# deoB – Phosphopentomutase in Lactococcus lactis [Q9CH12]

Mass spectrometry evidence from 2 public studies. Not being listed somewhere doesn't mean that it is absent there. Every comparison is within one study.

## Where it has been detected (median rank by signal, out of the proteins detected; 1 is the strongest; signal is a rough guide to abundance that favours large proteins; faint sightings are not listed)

* cultured cells | #110 of 1000 (1 study)
* fermented sausage (Sus scrofa with Lactococcus lactis) | #1000 of 1900 (1 study)

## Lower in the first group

* Lactococcus lactis subsp. lactis biovar diacetylactis FM03 cells from lactose-limited chemostats; pH 8 vs pH 6: 2.5x (n=4)
* Lactococcus lactis subsp. lactis biovar diacetylactis FM03 cells from lactose-limited chemostats; pH 8 vs pH 7: 1.8x (n=4)